# XELAEV_18017531mg (TIP120 domain-containing protein), Xenopus laevis

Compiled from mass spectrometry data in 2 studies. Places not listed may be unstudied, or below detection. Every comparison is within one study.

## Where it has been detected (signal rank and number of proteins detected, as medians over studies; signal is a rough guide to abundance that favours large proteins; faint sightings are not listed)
- oocytes [no. 540 of 5100 (1 study)]
- D11 blastomere [no. 220 of 430 (1 study)]

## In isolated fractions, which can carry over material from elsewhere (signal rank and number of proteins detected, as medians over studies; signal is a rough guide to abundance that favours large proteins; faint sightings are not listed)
- D11 blastomere, aspirated subcellular portion [no. 320 of 1200 (1 study)]